# Newly synthesized proteins secreted by mouse primary cardiac fibroblasts under TGF-β receptor blockade

Fibroblasts were isolated from healthy adult mouse hearts, depleted of endothelial and immune cells, and kept in short-term culture with 10 µM SB-431542 for 48 h. SB-431542 inhibits the kinase of the type I TGF-β receptor ALK5, which cuts off SMAD2/3 signalling. During the last 8 h the cells were given the methionine analogue azidohomoalanine with isotope-labelled arginine and lysine. Newly made proteins released into the medium were then captured by click chemistry, which separates them from the serum proteins in the medium.

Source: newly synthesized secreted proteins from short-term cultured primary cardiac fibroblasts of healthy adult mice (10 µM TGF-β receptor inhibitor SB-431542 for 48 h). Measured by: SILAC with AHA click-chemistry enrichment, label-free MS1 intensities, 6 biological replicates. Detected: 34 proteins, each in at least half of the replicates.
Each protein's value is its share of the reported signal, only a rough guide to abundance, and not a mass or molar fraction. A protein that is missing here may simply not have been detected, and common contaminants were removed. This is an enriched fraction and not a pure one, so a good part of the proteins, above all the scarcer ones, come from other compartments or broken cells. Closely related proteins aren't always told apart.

• Plasminogen activator inhibitor 1 (Serpine1); 37%, annotated in: secreted
• Gelsolin (Gsn); 13%, annotated in: cytoplasm and cytoskeleton
• Stromelysin-1 (Mmp3); 12%, annotated in: secreted and extracellular space
• Apolipoprotein E (Apoe); 8.9%, annotated in: secreted and extracellular space
• Collagen alpha-2(I) chain (Col1a2); 4.5%, annotated in: secreted and extracellular space
• Metalloproteinase inhibitor 2 (Timp2); 2.6%, annotated in: secreted
• Fibronectin (Fn1); 2.5%, annotated in: secreted and extracellular space
• Nucleobindin-1 (Nucb1); 2.4%, annotated in: Golgi and cytoplasm
• Insulin-like growth factor-binding protein 4 (Igfbp4); 2.3%, annotated in: secreted
• Cystatin-C (Cst3); 1.7%, annotated in: secreted
• Nidogen-1 (Nid1); 1.6%, annotated in: secreted and extracellular space
• Collagen alpha-1(III) chain (Col3a1); 1.5%, annotated in: secreted and extracellular space
• Complement C3 (C3); 1.5%, annotated in: secreted and cell surface
• Fibrillin-1 (Fbn1); 1.1%, annotated in: secreted and extracellular space
• EGF-containing fibulin-like extracellular matrix protein 2 (Efemp2); 1.1%, annotated in: secreted and extracellular space
• SPARC (Sparc); 0.89%, annotated in: secreted and extracellular space
• Procollagen C-endopeptidase enhancer 1 (Pcolce); 0.83%, annotated in: secreted
• Collagen alpha-2(IV) chain (Col4a2); 0.66%, annotated in: secreted and extracellular space
• Lumican (Lum); 0.54%, annotated in: secreted and extracellular space
• Collagen alpha-2(V) chain (Col5a2); 0.45%, annotated in: secreted and extracellular space
• Collagen alpha-1(IV) chain (Col4a1); 0.41%, annotated in: secreted and extracellular space
• Decorin (Dcn); 0.31%, annotated in: secreted and extracellular space
• Biglycan (Bgn); 0.26%, annotated in: secreted and extracellular space
• Collagen alpha-1(VIII) chain (Col8a1); 0.25%, annotated in: secreted and extracellular space
• Plasma protease C1 inhibitor (Serping1); 0.18%, annotated in: secreted
• EGF-containing fibulin-like extracellular matrix protein 1 (Efemp1); 0.18%, annotated in: secreted and extracellular space
• Metalloproteinase inhibitor 1 (Timp1); 0.18%, annotated in: secreted
• Procathepsin L (Ctsl); 0.16%, annotated in: lysosome and apical cell membrane
• Progranulin (Grn); 0.12%, annotated in: secreted and lysosome
• CCN family member 2 (Ccn2); 0.11%, annotated in: secreted and extracellular space
• Adipocyte enhancer-binding protein 1 (Aebp1); 0.098%, annotated in: secreted and cytoplasm
• Matrix Gla protein (Mgp); 0.084%, annotated in: secreted
• Thrombospondin-1 (Thbs1); 0.023%, annotated in: secreted and cell surface
• Inhibin beta A chain (Inhba); 0.019%, annotated in: secreted

The most abundant secreted products are plasminogen activator inhibitor 1, gelsolin, stromelysin-1 (MMP3) and apolipoprotein E, followed by a broad set of matrix components: collagens I, III, IV, V and VIII, fibronectin, fibrillin-1, nidogen-1, fibulins and the small leucine-rich proteoglycans lumican, decorin and biglycan. Fibrillar collagens and other matrix proteins tend to stay bound to the culture dish, so the medium probably under-represents how much of them the cells make.